== Zymomonas mobilis hisF Imidazole glycerol phosphate synthase subunit HisF ==

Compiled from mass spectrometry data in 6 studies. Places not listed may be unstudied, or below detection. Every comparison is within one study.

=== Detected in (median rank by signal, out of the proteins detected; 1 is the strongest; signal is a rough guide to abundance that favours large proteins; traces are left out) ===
- cultured cells: rank 580 of 1500 (6 studies, 510 to 700)

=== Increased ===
- 50% hydrolysate vs minimal medium, in Zymomonas mobilis ZM4 cultures grown anaerobically: 1.5-fold (n=3)
- 100% hydrolysate vs minimal medium, in Zymomonas mobilis ZM4 cultures grown anaerobically: 1.9-fold (n=3)

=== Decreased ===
- cellobiose-adapted growth vs glucose growth, in cell pellets of Zymomonas mobilis ZM4 expressing Caulobacter crescentus glycosyl hydrolase GH3: 2-fold (n=3)
- aerobic vs anaerobic growth, rich medium, stationary phase, in Zymomonas mobilis ZM4 cells grown in rich medium with glucose: 1.6-fold (n=3)